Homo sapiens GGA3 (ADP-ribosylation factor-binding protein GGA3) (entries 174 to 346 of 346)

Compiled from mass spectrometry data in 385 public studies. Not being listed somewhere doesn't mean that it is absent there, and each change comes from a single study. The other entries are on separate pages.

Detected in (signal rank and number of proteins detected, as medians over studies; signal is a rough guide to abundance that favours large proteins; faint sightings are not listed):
  synovial membrane — no. 3800 of 7000 (1 study)
  aortic endothelial cells — no. 4300 of 8600 (1 study)
  JeKo-1 cells — no. 3500 of 5500 (1 study)
  LNCaP cells — no. 3800 of 6500 (2 studies, 3600 to 4000)
  HMC3 cells — no. 4200 of 8100 (2 studies, 3300 to 5100)
  retinal pigment epithelium — no. 3900 of 7100 (1 study)
  NCI-H929 cells — no. 4300 of 8500 (1 study)
  mobilized peripheral blood CD34+ cells — no. 4300 of 8300 (1 study)
  Jurkat cells — no. 4100 of 7500 (8 studies, middle half 3700 to 4400)
  bronchial epithelial cells (Homo sapiens with Severe acute respiratory syndrome coronavirus 2) — no. 3500 of 5400 (1 study)
  pericytes — no. 3800 of 6500 (1 study)
  22Rv1 cells — no. 4100 of 7300 (1 study)
  HaCaT cells — no. 4400 of 8400 (3 studies, 3800 to 5400)
  germinal vesicle oocytes — no. 3700 of 6000 (1 study)
  iPSC-derived neural cells — no. 4400 of 8300 (1 study)
  peripheral blood AML blasts — no. 3600 of 5500 (1 study)
  naive T cells — no. 3500 of 5400 (1 study)
  HEK293 cells — no. 4200 of 7700 (15 studies, middle half 3700 to 4800)
  right atrium — no. 3500 of 5300 (1 study)
  dermal fibroblasts — no. 3800 of 6200 (2 studies, 3600 to 4000)
  A2780 cells — no. 4200 of 7600 (2 studies, 3700 to 4800)
  A549-ACE2 cells — no. 3900 of 6300 (1 study)
  U-937 cells — no. 3900 of 6400 (3 studies, 3500 to 3900)
  MEL202 R625G-DEG cells — no. 4300 of 7900 (1 study)
  ML-2 cells — no. 3700 of 5800 (1 study)
  A549-ACE2 cells (Homo sapiens with Severe acute respiratory syndrome coronavirus 2) — no. 3800 of 6000 (2 studies, 3700 to 4000)
  A375 cells — no. 4400 of 8000 (4 studies, 3500 to 5400)
  MCF7 cells — no. 4400 of 7900 (8 studies, middle half 3700 to 4600)
  LPS141 cells — no. 4500 of 8200 (1 study)
  colorectal cancer organoids — no. 3900 of 6300 (2 studies, 3700 to 4200)
  Flp-In T-REx 293 cells — no. 4500 of 8300 (1 study)
  A431 cells — no. 4400 of 7900 (1 study)
  foreskin fibroblasts — no. 4200 of 7200 (1 study)
  A549 cells (Homo sapiens with Simian adenovirus Y25 with Severe acute respiratory syndrome coronavirus 2) — no. 4000 of 6400 (1 study)
  KG-1 cells — no. 3800 of 6000 (1 study)
  T cells — no. 3600 of 5400 (1 study)
  MD55A3 cells — no. 4400 of 7700 (1 study)
  HaCaT cells (Homo sapiens with Human alphaherpesvirus 1) — no. 3800 of 5800 (1 study)
  iPSC-derived midbrain dopaminergic neurons — no. 4100 of 6800 (2 studies, 3700 to 4600)
  U1 cells (Homo sapiens with Human immunodeficiency virus 1) — no. 4000 of 6400 (1 study)
  PLB-985 cells — no. 3900 of 5900 (1 study)
  melanoma cells — no. 4300 of 7400 (1 study)
  HCCLM3 cells — no. 3900 of 5800 (1 study)
  MIA PaCa-2 cells — no. 4200 of 6800 (3 studies, 4100 to 5100)
  hTERT RPE-1 cells — no. 4500 of 7800 (2 studies, 3800 to 5200)
  NCI-H1568 cells — no. 4300 of 7200 (1 study)
  head and neck squamous cell carcinoma tumor — no. 4900 of 9200 (1 study)
  MelJuSo cells — no. 4200 of 6700 (1 study)
  NB4 cells — no. 4000 of 6000 (1 study)
  intestinal epithelial cell monolayers — no. 3800 of 5500 (1 study)
  HepG2 cells — no. 4700 of 8200 (9 studies, middle half 3900 to 4800)
  DAOY cells — no. 4300 of 7000 (1 study)
  esophagus — no. 4000 of 6000 (1 study)
  mesangial cells — no. 4300 of 6800 (1 study)
  OECM-1 cells — no. 4200 of 6700 (1 study)
  cerebral organoids — no. 4400 of 7200 (4 studies, 3100 to 4700)
  CD8+ CAR-T cells — no. 4200 of 6400 (1 study)
  mammary xenograft tumor (Homo sapiens with Mus musculus) — no. 4700 of 8100 (1 study)
  BLM cells — no. 4600 of 7700 (1 study)
  VCaP cells — no. 4400 of 7100 (1 study)
  AsPC-1 cells — no. 4300 of 6700 (1 study)
  colorectal tumor — no. 5300 of 10000 (1 study)
  glioblastoma cells — no. 5000 of 8700 (2 studies, 4500 to 5400)
  SW1463 cells — no. 5000 of 8600 (1 study)
  embryonic stem cells — no. 4800 of 8100 (4 studies, 2000 to 6200)
  HAP1 cells — no. 4500 of 7100 (4 studies, 4000 to 5000)
  HT-1080 cells — no. 5000 of 8500 (2 studies, 4700 to 5300)
  kidney cortex — no. 4200 of 6200 (1 study)
  SW620 cells — no. 4800 of 7900 (1 study)
  NCI-H2030 cells — no. 4400 of 6500 (2 studies, 3300 to 5400)
  2-cell embryo — no. 4200 of 6100 (1 study)
  TIG-3 cells — no. 4500 of 6700 (1 study)
  cultured breast cell line — no. 4600 of 6900 (1 study)
  SW480 cells — no. 5100 of 8500 (3 studies, 4800 to 5300)
  cancer cell lines — no. 4700 of 7300 (1 study)
  Calu-3 cells (Homo sapiens with Severe acute respiratory syndrome coronavirus 2) — no. 4800 of 7500 (2 studies, 4500 to 5100)
  BT-20 cells — no. 5000 of 8100 (1 study)
  Merkel cell carcinoma xenograft tumor (Homo sapiens with Mus musculus) — no. 5700 of 11000 (1 study)
  SK-MEL-147 cells — no. 5000 of 8000 (1 study)
  induced neurons — no. 4900 of 7600 (3 studies, 3800 to 4900)
  skin organoid epidermis — no. 4700 of 7100 (1 study)
  IMR-90 cells — no. 4900 of 7500 (1 study)
  HMy2.C1R cells — no. 5000 of 7700 (1 study)
  A549-hACE2 cells (Homo sapiens with Severe acute respiratory syndrome coronavirus 2) — no. 4600 of 6700 (1 study)
  SK-MEL-2 cells — no. 4600 of 6600 (1 study)
  A-498 cells — no. 4900 of 7400 (1 study)
  A549-hACE2 cells — no. 4600 of 6700 (1 study)
  HT-29 cells — no. 5400 of 9100 (3 studies, 4100 to 5600)
  cholangiocytes — no. 4900 of 7500 (1 study)
  KYSE-270 cells — no. 5200 of 8300 (1 study)
  TT cells — no. 5200 of 8100 (1 study)
  SUM159PT cells — no. 4900 of 7200 (1 study)
  T-REx-293 cells — no. 5500 of 8900 (1 study)
  neural stem cells — no. 5300 of 8400 (2 studies, 4300 to 6400)
  SNU-C5 cells (Homo sapiens with Escherichia coli) — no. 5700 of 9100 (1 study)
  NCI-H1975 cells — no. 5300 of 7900 (1 study)
  SK-N-BE(2) cells — no. 5200 of 7600 (1 study)
  iPSC-derived astrocytes (Homo sapiens with JC polyomavirus) — no. 5200 of 7600 (1 study)
  colon organoids — no. 5200 of 7500 (1 study)
  SEM cells — no. 5400 of 8100 (1 study)
  SNU-C5 cells — no. 5400 of 8000 (1 study)
  prostate cancer cells — no. 6000 of 9600 (1 study)
  HEK293 Flp-In cells — no. 5600 of 8400 (1 study)
  ovarian tumor — no. 5900 of 8900 (1 study)
  COR-L24 cells — no. 5800 of 8500 (1 study)

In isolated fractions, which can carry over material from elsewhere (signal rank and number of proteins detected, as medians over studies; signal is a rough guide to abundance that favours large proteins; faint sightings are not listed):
  naive pluripotent stem cells, chromatin — no. 980 of 5600 (1 study)

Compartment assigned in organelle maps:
  cytosol (UniProt gives Golgi and endosome membrane) — U2OS cells, NCI-H727 cells, SGBS adipocytes, SGBS preadipocytes, iNeurons

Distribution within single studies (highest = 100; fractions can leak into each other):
  SK-BR-3 cells 100, HCC1954 cells 74, LCC2 cells 69, HCC70 cells 69, down to HCC1187 cells 56
  MDA-MB-453 cells 100, HCC1937 cells 77, MDA-MB-468 cells 72, SUM185PE cells 68, down to BT-549 cells 49
  induced pluripotent stem cells 100, embryoid bodies 83, foreskin fibroblasts 55
  induced pluripotent stem cells 100, HT-29 cells 61, RKO cells 46
  MM6 cells 100, Mono-Mac-6 cells 71, MM1 cells 62, OCI-AML3 cells 61, down to HL-60 cells 13
  SK-MEL-3 cells 100, RPMI-7951 cells 57, G-361 cells 50, A375 cells 45, down to SK-MEL-1 cells 29
  SK-N-AS cells 100, HEK293T cells 69, Jurkat cells 57, CAL-33 cells 38
  Hep3B cells 100, Huh7 cells 82, SNU-182 cells 74, SNU-387 cells 72, down to HuH-1 cells 48
  Jurkat cells 100, SK-MEL-2 cells 98, MCF7 cells 89, A431 cells 80, down to NCI-H2030 cells 41
  SW1990 cells 100, PANC-1 cells 79, AsPC-1 cells 46, MIA PaCa-2 cells 42, down to HPAC cells 12
  Hep3B cells 100, PH5CH-LTm cells 91, PH5CM-LTb1 cells 85, Huh7 cells 81, down to HuH-1 cells 48

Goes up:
  24 h after induction vs uninduced, both DMSO vehicle [chromatin fraction of human BLaER1 cells]: 1.6-fold (n=3)
  SARS-CoV-2 infection (24 h) vs mock [human Calu-3 cells]: 1.5-fold (n=3)
  day 7 vs day 0 of differentiation [human imBMEP-A immortalized bone marrow erythroid progenitor cells]: 2.2-fold (n=8)
  Inflachromene (5 days) vs untreated [proliferative early-passage human IMR90 lung fibroblasts]: 1.6-fold (n=3)
  induced hepatocytes vs iPSCs, both control [induced hepatocytes differentiated from human iPSCs in culture vs human induced pluripotent stem cells]: 1.7-fold (n=5)
  day 1 vs day 0 of neuronal differentiation [H9 human embryonic stem cells differentiating into induced neurons by NGN2 induction]: 1.8-fold (n=2)
  day 2 vs day 0 of neuronal differentiation [H9 human embryonic stem cells differentiating into induced neurons by NGN2 induction]: 2-fold (n=2)
  day 4 vs day 0 of neuronal differentiation [H9 human embryonic stem cells differentiating into induced neurons by NGN2 induction]: 1.6-fold (n=2)
  iPSC 201B7 vs parental dermal fibroblasts [human induced pluripotent stem cells 201B7 vs human dermal fibroblasts HDF1388 in culture]: 1.9-fold (n=3)
  ATP6V1E1 knockdown vs non-targeting control [lysosomes isolated by Lyso-IP from human K562 CRISPRi cells (total lysosomal extract)]: 2.1-fold (n=3)
  hepatocellular carcinoma tumor vs adjacent non-tumor tissue [liver tissue from patients with hepatocellular carcinoma]: 1.6-fold (n=124)
  M2c (M-CSF, then IL-10) vs M1 (GM-CSF, then LPS and IFN-γ) [primary human monocyte-derived macrophages differentiated in vitro from blood CD14+ monocytes]: quantified only in M2c (n=4)
  PC3 prostate cancer cells vs benign RWPE-1 cells, both in MEM [human PC3 prostate cancer cells vs human RWPE-1 benign prostate epithelial cells]: 2.2-fold (n=3)
  etoposide-resistant WERI-ETOR vs parental WERI-RB1 [human WERI-RB1 retinoblastoma cells]: 1.5-fold (n=5)

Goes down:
  RTCB knockout vs non-targeting control, both pre-treated with interferon alpha [human A549 lung adenocarcinoma cells pre-treated with interferon alpha]: quantified only in NTC control (n=4)
  TGS1 knockdown vs control shRNA [human acute myeloid leukaemia cells]: 1.6-fold (n=3)
  c9+FTLD-TDP vs healthy control [brain tissue from human donors]: 1.5-fold (n=10)
  invasive carcinoma vs FOXJ1-negative epithelium [laser-microdissected epithelial cells from human fallopian tube lesions and high-grade serous carcinoma]: 2.2-fold (n=6)
  day 10 vs day 0 of neuronal differentiation [H9 human embryonic stem cells differentiating into induced neurons by NGN2 induction]: 1.6-fold (n=2)
  day 60 vs day 5 of maturation, wild type [human iPSC-derived cardiomyocytes]: 4.5-fold (n=3)
  day 3 of neuronal differentiation vs undifferentiated iPSCs [human KOLF2.1J iPSCs differentiated into neurons in culture]: 1.7-fold (n=5)
  day 7 of neuronal differentiation vs undifferentiated iPSCs [human KOLF2.1J iPSCs differentiated into neurons in culture]: 2.1-fold (n=5)
  day 7 of differentiation vs day 0 iPSCs [human Ff-I01 iPSCs differentiated into hepatocyte-like cells in 2D culture]: 1.8-fold (n=3)
  day 11 of differentiation vs day 0 iPSCs [human Ff-I01 iPSCs differentiated into hepatocyte-like cells in 2D culture]: 1.4-fold (n=3)
  co-culture with neural progenitor cells vs spheroids alone [human MCF-7 breast cancer cells FACS-sorted from 3D spheroids]: 1.4-fold (n=4)

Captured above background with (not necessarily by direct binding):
  Kir2.1 wild-type BioID vs transmembrane control BioID [BirA*-FLAG bait BioID streptavidin pull-downs from human Flp-In T-REx 293 cells]: 3.5-fold (n=3)
  Kir2.1 Δ314-315 mutant BioID vs transmembrane control BioID [BirA*-FLAG bait BioID streptavidin pull-downs from human Flp-In T-REx 293 cells]: 22-fold (n=3)
  TurboID-CFTR WT pull-down vs non-transfected cells [streptavidin pull-downs of biotinylated proteins from human HEK293 cells]: quantified only in TurboID-CFTR WT (n=4)
  TurboID-TMEM192 vs cytosolic TurboID-NES, both after starvation and replenishment [streptavidin pull-downs of biotinylated proteins from human Flp-In T-REx 293 cells expressing TurboID fusions]: 12-fold (n=3)
  PSMC2-BirA* pull-down vs BirA* alone [streptavidin pull-downs from human HEK293T (Flp-In T-REx 293) cells with tetracycline-induced expression of the biotin ligase BirA*, grown with biotin]: 6-fold (n=4)
  endosome APEX2 (2xFYVE) vs cytosolic APEX2 (NES) [streptavidin pull-downs of APEX2-biotinylated proteins from human HEK293T cells]: 2.6-fold (n=3)
  late endosome/lysosome APEX2 (LAMTOR1) vs cytosolic APEX2 (NES) [streptavidin pull-downs of APEX2-biotinylated proteins from human HEK293T cells]: 3.1-fold (n=3)
  GPER1-APEX2 proximity labelling vs APEX2-NES control [streptavidin pull-downs of biotinylated proteins from human HEK293T cells transiently expressing APEX2 fusion proteins]: 2.4-fold (n=3)
  Kv1.3-TurboID fusion pull-down vs non-TurboID control pull-down [streptavidin pull-downs of biotinylated proteins from human Jurkat T cells]: quantified only in Kv1.3-TurboID (n=3)

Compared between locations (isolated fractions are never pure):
  nucleus vs cytosol, resting cells [Homo sapiens CD4+ T cells]: 4.9-fold lower (n=3)
  membrane/organelle fraction vs cytosol, resting cells [Homo sapiens CD4+ T cells]: 2.7-fold lower (n=3)
  isolated cerebral vessels vs bulk cortical tissue [cortical brain tissue of healthy adult humans]: 4.1-fold lower (n=4)
  fibroblasts vs iPSCs [Homo sapiens]: 1.8-fold lower (n=3)
  microsomes vs cell lysate [human HEK293T cells expressing cleavable epitope-tagged SEC61b]: 1.7-fold lower (n=3)
  HT-29 cells vs iPSCs [Homo sapiens]: 1.6-fold lower (n=3)
  100,000 g pellet vs 10,000 g pellet [extracellular vesicles from conditioned medium of human Jurkat cells]: 2.1-fold higher (n=3)
  PC3 vs 22RV1 cells, both vehicle controls in full medium [Homo sapiens]: 3.1-fold higher (n=2)
  RKO cells vs iPSCs [Homo sapiens]: 2.2-fold lower (n=3)

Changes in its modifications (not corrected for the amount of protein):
  K100 acetylation (Q9NZ52): HDAC3 knockout with catalytically inactive HDAC3 vs wild type [human HAP1 cells]: 1.5-fold higher (n=3)
  S159 phosphorylation (Q9NZ52): hypoxia and glucose deprivation vs normoxia and glucose-replete [human 5637 bladder cancer cells]: 2.2-fold higher (n=3)
  S159 phosphorylation (Q9NZ52): differentiated adipocytes (solvent) vs preadipocytes [differentiated human SGBS adipocytes at day 12 vs human SGBS preadipocytes]: quantified only in preadipocytes (n=4)
  S275 phosphorylation (Q9NZ52): USP7 inhibitor (2 h) vs untreated [human retinal pigment epithelial cells]: 1.4-fold lower (n=3)
  S425 phosphorylation (Q9NZ52): 10% serum (10 min) vs untreated [human ML-1 cells]: 2.7-fold higher (n=4)
  S425 phosphorylation (Q9NZ52): cisplatin for 24 h vs untreated, V5-CT45 cells [human OVCAR5 ovarian cancer cells]: quantified only in CT45 untreated (n=4)
  S425 phosphorylation (Q9NZ52): DYRK1B-SFB overexpression (doxycycline, 36 h) vs DYRK1B control line [human RPE1 epithelial cells]: 2.6-fold higher (n=2)
  S559 phosphorylation (Q9NZ52): 10% serum (10 min) vs untreated [human DLD-1 cells]: 7.5-fold higher (n=4)
  S559 phosphorylation (Q9NZ52): 10% serum (10 min) vs untreated [human HepG2 cells]: 2.2-fold higher (n=4)
  S559 phosphorylation (Q9NZ52): 10% serum (10 min) vs untreated [human ML-1 cells]: 2.6-fold higher (n=4)
  S572 phosphorylation (Q9NZ52): cisplatin for 24 h vs untreated, V5 control cells [human OVCAR5 ovarian cancer cells]: 2.1-fold higher (n=4)
  T537 phosphorylation (Q9NZ52): kinase-dead DYRK1A(K188R)-SFB vs wild-type DYRK1A-SFB overexpression [human RPE-1 retinal pigment epithelial cells]: 1.7-fold higher (n=4)